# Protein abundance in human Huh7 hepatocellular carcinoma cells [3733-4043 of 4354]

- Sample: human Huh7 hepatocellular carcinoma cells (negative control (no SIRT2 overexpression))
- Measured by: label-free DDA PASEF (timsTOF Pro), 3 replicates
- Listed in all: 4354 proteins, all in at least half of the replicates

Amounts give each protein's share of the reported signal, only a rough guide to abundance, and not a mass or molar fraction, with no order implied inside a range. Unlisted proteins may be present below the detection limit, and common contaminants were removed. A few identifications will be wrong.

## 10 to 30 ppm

| symbol | protein |
| --- | --- |
| AAK1 | AP2-associated protein kinase 1 |
| AASDHPPT | L-aminoadipate-semialdehyde dehydrogenase-phosphopantetheinyl transferase |
| ABLIM1 | Actin-binding LIM protein 1 |
| ADPRS | ADP-ribosylhydrolase ARH3 |
| AKAP17A | A-kinase anchor protein 17A |
| ALAS1 | 5-aminolevulinate synthase, non-specific, mitochondrial |
| ALG13 | UDP-N-acetylglucosamine transferase subunit ALG13 |
| AMACR | Alpha-methylacyl-CoA racemase |
| ANAPC2 | Anaphase-promoting complex subunit 2 |
| ANAPC5 | Anaphase-promoting complex subunit 5 |
| APPL1 | DCC-interacting protein 13-alpha |
| ARFIP1 | Arfaptin-1 |
| ARHGAP29 | Rho GTPase-activating protein 29 |
| ARMC8 | Armadillo repeat-containing protein 8 |
| ASCC2 | Activating signal cointegrator 1 complex subunit 2 |
| ASL | Argininosuccinate lyase |
| ATF7IP | Activating transcription factor 7-interacting protein 1 |
| ATP8B1 | Phospholipid-transporting ATPase IC |
| ATRN | Attractin |
| B3GALT6 | Beta-1,3-galactosyltransferase 6 |
| B3GLCT | Beta-1,3-glucosyltransferase |
| BRD2 | Bromodomain-containing protein 2 |
| BUD23 | 18S rRNA (guanine-N(7))-methyltransferase |
| C17orf75 | Protein Njmu-R1 |
| C2CD5 | C2 domain-containing protein 5 |
| C5orf22 | UPF0489 protein C5orf22 |
| CBFB | Core-binding factor subunit beta |
| CBLL1 | E3 ubiquitin-protein ligase Hakai |
| CBX4 | E3 SUMO-protein ligase CBX4 |
| CC2D1A | Coiled-coil and C2 domain-containing protein 1A |
| CCDC137 | Coiled-coil domain-containing protein 137 |
| CCN1 | CCN family member 1 |
| CCNB1 | G2/mitotic-specific cyclin-B1 |
| CCNL1 | Cyclin-L1 |
| CDCA8 | Borealin |
| CDYL | Chromodomain Y-like protein |
| CEP43 | Centrosomal protein 43 |
| CERS6 | Ceramide synthase 6 |
| CHCHD1 | Small ribosomal subunit protein mS37 |
| CHEK2 | Serine/threonine-protein kinase Chk2 |
| CHTF18 | Chromosome transmission fidelity protein 18 homolog |
| CHUK | Inhibitor of nuclear factor kappa-B kinase subunit alpha |
| CIT | Citron Rho-interacting kinase |
| CLASP1 | CLIP-associating protein 1 |
| CLASP2 | CLIP-associating protein 2 |
| CLCN3 | H(+)/Cl(-) exchange transporter 3 |
| CLK1 | Dual specificity protein kinase CLK1 |
| CLK3 | Dual specificity protein kinase CLK3 |
| CNEP1R1 | Nuclear envelope phosphatase-regulatory subunit 1 |
| CNOT11 | CCR4-NOT transcription complex subunit 11 |
| COA7 | Cytochrome c oxidase assembly factor 7 |
| COL18A1 | Collagen alpha-1(XVIII) chain |
| COQ10B | Coenzyme Q-binding protein COQ10 homolog B, mitochondrial |
| COQ8A | Atypical kinase COQ8A, mitochondrial |
| CORO7 | Coronin-7 |
| CP | Ceruloplasmin |
| CROT | Peroxisomal carnitine O-octanoyltransferase |
| CTDP1 | RNA polymerase II subunit A C-terminal domain phosphatase |
| CTH | Cystathionine gamma-lyase |
| CUSTOS | Protein CUSTOS |
| CYP1A1 | Cytochrome P450 1A1 |
| CYP2C18 | Cytochrome P450 2C18 |
| DCAF1 | DDB1- and CUL4-associated factor 1 |
| DCUN1D5 | DCN1-like protein 5 |
| DHFR | Dihydrofolate reductase |
| DHRS13 | Dehydrogenase/reductase SDR family member 13 |
| DHX33 | ATP-dependent RNA helicase DHX33 |
| DIP2B | Disco-interacting protein 2 homolog B |
| DNASE1L1 | Deoxyribonuclease-1-like 1 |
| DNMT3A | DNA (cytosine-5)-methyltransferase 3A |
| DNPEP | Aspartyl aminopeptidase |
| DPYSL2 | Dihydropyrimidinase-related protein 2 |
| DSN1 | Kinetochore-associated protein DSN1 homolog |
| DUS2 | tRNA-dihydrouridine(20) synthase [NAD(P)+]-like |
| ECE1 | Endothelin-converting enzyme 1 |
| EDEM3 | ER degradation-enhancing alpha-mannosidase-like protein 3 |
| EDF1 | Endothelial differentiation-related factor 1 |
| EEFSEC | Selenocysteine-specific elongation factor |
| EGLN1 | Egl nine homolog 1 |
| EIF4E2 | Eukaryotic translation initiation factor 4E type 2 |
| ELP3 | Elongator complex protein 3 |
| ENY2 | Transcription and mRNA export factor ENY2 |
| EPN1 | Epsin-1 |
| EPS15L1 | Epidermal growth factor receptor substrate 15-like 1 |
| ERBB3 | Receptor tyrosine-protein kinase erbB-3 |
| ERCC6L | DNA excision repair protein ERCC-6-like |
| FAH | Fumarylacetoacetase |
| FAM111B | Serine protease FAM111B |
| FAM76B | Protein FAM76B |
| FARS2 | Phenylalanine--tRNA ligase, mitochondrial |
| FASTKD3 | FAST kinase domain-containing protein 3, mitochondrial |
| FBXO22 | F-box only protein 22 |
| FLAD1 | FAD synthase |
| GABPA | GA-binding protein alpha chain |
| GATD1 | Glutamine amidotransferase-like class 1 domain-containing protein 1 |
| GINS3 | DNA replication complex GINS protein PSF3 |
| GLCE | D-glucuronyl C5-epimerase |
| GPD1L | Glycerol-3-phosphate dehydrogenase 1-like protein |
| GRPEL2 | GrpE protein homolog 2, mitochondrial |
| GTF2H1 | General transcription factor IIH subunit 1 |
| GUK1 | Guanylate kinase |
| GUSB | Beta-glucuronidase |
| GXYLT1 | Glucoside xylosyltransferase 1 |
| GYS1 | Glycogen [starch] synthase, muscle |
| HIP1R | Huntingtin-interacting protein 1-related protein |
| HLTF | Helicase-like transcription factor |
| HPCAL1 | Hippocalcin-like protein 1 |
| INCENP | Inner centromere protein |
| INTS10 | Integrator complex subunit 10 |
| INTS11 | Integrator complex subunit 11 |
| INTS2 | Integrator complex subunit 2 |
| INTS6 | Integrator complex subunit 6 |
| IRF2BPL | Probable E3 ubiquitin-protein ligase IRF2BPL |
| ITCH | E3 ubiquitin-protein ligase Itchy homolog |
| KIF2C | Kinesin-like protein KIF2C |
| KIF4A | Chromosome-associated kinesin KIF4A |
| L3MBTL3 | Lethal(3)malignant brain tumor-like protein 3 |
| LCMT1 | Leucine carboxyl methyltransferase 1 |
| LENG8 | Leukocyte receptor cluster member 8 |
| LGALS8 | Galectin-8 |
| LOXL4 | Lysyl oxidase homolog 4 |
| LRRC8C | Volume-regulated anion channel subunit LRRC8C |
| LSM14A | Protein LSM14 homolog A |
| LUZP1 | Leucine zipper protein 1 |
| MAEA | E3 ubiquitin-protein transferase MAEA |
| MAGI1 | Membrane-associated guanylate kinase, WW and PDZ domain-containing protein 1 |
| MAN2A2 | Alpha-mannosidase 2x |
| MANEA | Glycoprotein endo-alpha-1,2-mannosidase |
| MAPK14 | Mitogen-activated protein kinase 14 |
| MAPRE2 | Microtubule-associated protein RP/EB family member 2 |
| MCM3AP | Germinal-center associated nuclear protein |
| MCUB | Calcium uniporter regulatory subunit MCUb, mitochondrial |
| MED1 | Mediator of RNA polymerase II transcription subunit 1 |
| MED17 | Mediator of RNA polymerase II transcription subunit 17 |
| MED24 | Mediator of RNA polymerase II transcription subunit 24 |
| MED4 | Mediator of RNA polymerase II transcription subunit 4 |
| MELTF | Melanotransferrin |
| MEPCE | 7SK snRNA methylphosphate capping enzyme |
| METTL2B | tRNA N(3)-cytidine methyltransferase METTL2B |
| MFSD4B | Sodium-dependent glucose transporter 1 |
| MLPH | Melanophilin |
| MON2 | Protein MON2 homolog |
| MPI | Mannose-6-phosphate isomerase |
| MPRIP | Myosin phosphatase Rho-interacting protein |
| MPZL2 | Myelin protein zero-like protein 2 |
| MRPS18C | Small ribosomal subunit protein bS18m |
| MSTO1 | Protein misato homolog 1 |
| MTFMT | Methionyl-tRNA formyltransferase, mitochondrial |
| MYO18A | Unconventional myosin-XVIIIa |
| NCBP2 | Nuclear cap-binding protein subunit 2 |
| NF1 | Neurofibromin |
| NOB1 | RNA-binding protein NOB1 |
| NRM | Nurim |
| NUDT2 | Bis(5'-nucleosyl)-tetraphosphatase [asymmetrical] |
| NUMB | Protein numb homolog |
| NUP58 | Nucleoporin p58/p45 |
| NVL | Nuclear valosin-containing protein-like |
| NXN | Nucleoredoxin |
| OCLN | Occludin |
| OGFR | Opioid growth factor receptor |
| ORC1 | Origin recognition complex subunit 1 |
| P2RX4 | P2X purinoceptor 4 |
| PAK1 | Serine/threonine-protein kinase PAK 1 |
| PALS1 | Protein PALS1 |
| PAPSS1 | Bifunctional 3'-phosphoadenosine 5'-phosphosulfate synthase 1 |
| PARD3 | Partitioning defective 3 homolog |
| PARP2 | Poly [ADP-ribose] polymerase 2 |
| PARVB | Beta-parvin |
| PDCD2L | Programmed cell death protein 2-like |
| PDK1 | [Pyruvate dehydrogenase (acetyl-transferring)] kinase isozyme 1, mitochondrial |
| PEF1 | Peflin |
| PEX1 | Peroxisomal ATPase PEX1 |
| PEX13 | Peroxisomal membrane protein PEX13 |
| PEX5 | Peroxisomal targeting signal 1 receptor |
| PEX6 | Peroxisomal ATPase PEX6 |
| PHAX | Phosphorylated adapter RNA export protein |
| PHF14 | PHD finger protein 14 |
| PI4KA | Phosphatidylinositol 4-kinase alpha |
| PIGG | GPI ethanolamine phosphate transferase 2, catalytic subunit |
| PIGO | GPI ethanolamine phosphate transferase 3, catalytic subunit |
| PIH1D1 | PIH1 domain-containing protein 1 |
| PIP5K1A | Phosphatidylinositol 4-phosphate 5-kinase type-1 alpha |
| PLCD3 | 1-phosphatidylinositol 4,5-bisphosphate phosphodiesterase delta-3 |
| PLXNB1 | Plexin-B1 |
| POLA1 | DNA polymerase alpha catalytic subunit |
| POLB | DNA polymerase beta |
| POLD2 | DNA polymerase delta subunit 2 |
| POLD3 | DNA polymerase delta subunit 3 |
| POLR3B | DNA-directed RNA polymerase III subunit RPC2 |
| POLR3C | DNA-directed RNA polymerase III subunit RPC3 |
| PPFIBP1 | Liprin-beta-1 |
| PPP2R5E | Serine/threonine-protein phosphatase 2A 56 kDa regulatory subunit epsilon isoform |
| PRKAB1 | 5'-AMP-activated protein kinase subunit beta-1 |
| PROM1 | Prominin-1 |
| PRSS23 | Serine protease 23 |
| PTPRF | Receptor-type tyrosine-protein phosphatase F |
| PTPRG | Receptor-type tyrosine-protein phosphatase gamma |
| PTPRJ | Receptor-type tyrosine-protein phosphatase eta |
| PXN | Paxillin |
| PYCR3 | Pyrroline-5-carboxylate reductase 3 |
| QTRT2 | Queuine tRNA-ribosyltransferase accessory subunit 2 |
| RAB2B | Ras-related protein Rab-2B |
| RABL6 | Rab-like protein 6 |
| RBFA | Putative ribosome-binding factor A, mitochondrial |
| RBM15B | Putative RNA-binding protein 15B |
| RBM5 | RNA-binding protein 5 |
| REEP3 | Receptor expression-enhancing protein 3 |
| RELCH | RAB11-binding protein RELCH |
| RELL1 | RELT-like protein 1 |
| RHOT1 | Mitochondrial Rho GTPase 1 |
| ROCK2 | Rho-associated protein kinase 2 |
| RPP14 | Ribonuclease P protein subunit p14 |
| RPP25 | Ribonuclease P protein subunit p25 |
| RPS6KA1 | Ribosomal protein S6 kinase alpha-1 |
| RPUSD3 | Mitochondrial mRNA pseudouridine synthase RPUSD3 |
| RRM2 | Ribonucleoside-diphosphate reductase subunit M2 |
| SBNO1 | Protein strawberry notch homolog 1 |
| SCFD2 | Sec1 family domain-containing protein 2 |
| SEC22A | Vesicle-trafficking protein SEC22a |
| SELENOS | Selenoprotein S |
| SEPTIN8 | Septin-8 |
| SERPING1 | Plasma protease C1 inhibitor |
| SETD3 | Actin-histidine N-methyltransferase |
| SFSWAP | Splicing factor, suppressor of white-apricot homolog |
| SFXN4 | Sideroflexin-4 |
| SHFL | Shiftless antiviral inhibitor of ribosomal frameshifting protein |
| SIRT5 | NAD-dependent protein deacylase sirtuin-5, mitochondrial |
| SKIC2 | Superkiller complex protein 2 |
| SLC12A9 | Solute carrier family 12 member 9 |
| SLC25A16 | Solute carrier family 25 member 16 |
| SLC30A9 | Proton-coupled zinc antiporter SLC30A9, mitochondrial |
| SLC35A1 | CMP-sialic acid transporter |
| SLC38A10 | Solute carrier family 38 member 10 |
| SLC44A1 | Choline transporter-like protein 1 |
| SLU7 | Pre-mRNA-splicing factor SLU7 |
| SNAP25 | Synaptosomal-associated protein 25 |
| SNIP1 | Smad nuclear-interacting protein 1 |
| SNX14 | Sorting nexin-14 |
| SNX7 | Sorting nexin-7 |
| SP3 | Transcription factor Sp3 |
| SPAG1 | Sperm-associated antigen 1 |
| SPG7 | Mitochondrial inner membrane m-AAA protease component paraplegin |
| SRPK2 | SRSF protein kinase 2 |
| STAMBP | STAM-binding protein |
| STRIP1 | Striatin-interacting protein 1 |
| SUGP1 | SURP and G-patch domain-containing protein 1 |
| TACC2 | Transforming acidic coiled-coil-containing protein 2 |
| TAX1BP1 | Tax1-binding protein 1 |
| TBC1D23 | TBC1 domain family member 23 |
| TBC1D24 | TBC1 domain family member 24 |
| TBK1 | Serine/threonine-protein kinase TBK1 |
| TEAD1 | Transcriptional enhancer factor TEF-1 |
| TGFBR2 | TGF-beta receptor type-2 |
| TIMP3 | Metalloproteinase inhibitor 3 |
| TK1 | Thymidine kinase, cytosolic |
| TK2 | Thymidine kinase 2, mitochondrial |
| TLN2 | Talin-2 |
| TMED3 | Transmembrane emp24 domain-containing protein 3 |
| TMEM222 | Transmembrane protein 222 |
| TNKS1BP1 | 182 kDa tankyrase-1-binding protein |
| TOR3A | Torsin-3A |
| TPRKB | EKC/KEOPS complex subunit TPRKB |
| TRIM26 | Tripartite motif-containing protein 26 |
| TRIM71 | E3 ubiquitin-protein ligase TRIM71 |
| TRIP11 | Thyroid receptor-interacting protein 11 |
| TRIP4 | Activating signal cointegrator 1 |
| TRMT1 | tRNA (guanine(26)-N(2))-dimethyltransferase |
| TRMT11 | tRNA (guanine(10)-N(2))-methyltransferase TRMT11 |
| TRMT2B | tRNA (uracil-5-)-methyltransferase homolog B |
| TRMT5 | tRNA (guanine(37)-N(1))-methyltransferase |
| TRMT61B | tRNA (adenine(58)-N(1))-methyltransferase, mitochondrial |
| TRUB1 | Pseudouridylate synthase TRUB1 |
| TRUB2 | Pseudouridylate synthase TRUB2, mitochondrial |
| TTC1 | Tetratricopeptide repeat protein 1 |
| TTC19 | Tetratricopeptide repeat protein 19, mitochondrial |
| TTC4 | Tetratricopeptide repeat protein 4 |
| TUBGCP2 | Gamma-tubulin complex component 2 |
| TXNDC11 | Thioredoxin domain-containing protein 11 |
| TXNDC15 | Thioredoxin domain-containing protein 15 |
| TYSND1 | Peroxisomal leader peptide-processing protease |
| TYW1B | S-adenosyl-L-methionine-dependent tRNA 4-demethylwyosine synthase TYW1B |
| TYW3 | tRNA wybutosine-synthesizing protein 3 homolog |
| UBA5 | Ubiquitin-like modifier-activating enzyme 5 |
| UBE2Q1 | Ubiquitin-conjugating enzyme E2 Q1 |
| UBE2S | Ubiquitin-conjugating enzyme E2 S |
| UBE3A | Ubiquitin-protein ligase E3A |
| UCK2 | Uridine-cytidine kinase 2 |
| UPF2 | Regulator of nonsense transcripts 2 |
| USP24 | Ubiquitin carboxyl-terminal hydrolase 24 |
| VCPIP1 | Deubiquitinating protein VCPIP1 |
| VEZT | Vezatin |
| VPS13A | Intermembrane lipid transfer protein VPS13A |
| VPS51 | Vacuolar protein sorting-associated protein 51 homolog |
| WASH6P | WAS protein family homolog 6 |
| WASHC2C | WASH complex subunit 2C |
| WBP2 | WW domain-binding protein 2 |
| WDR59 | GATOR2 complex protein WDR59 |
| WDR6 | tRNA (34-2'-O)-methyltransferase regulator WDR6 |
| WDR89 | WD repeat-containing protein 89 |
| WRNIP1 | ATPase WRNIP1 |
| XPO4 | Exportin-4 |
| XRCC1 | DNA repair protein XRCC1 |
| YRDC | Threonylcarbamoyl-AMP synthase |
| YTHDC2 | 3'-5' RNA helicase YTHDC2 |
| ZDHHC13 | Palmitoyltransferase ZDHHC13 |
| ZDHHC5 | Palmitoyltransferase ZDHHC5 |
| ZFYVE16 | Zinc finger FYVE domain-containing protein 16 |
| ZNF281 | Zinc finger protein 281 |
| ZNF346 | Zinc finger protein 346 |
| ZNF598 | E3 ubiquitin-protein ligase ZNF598 |
| ZNF687 | Zinc finger protein 687 |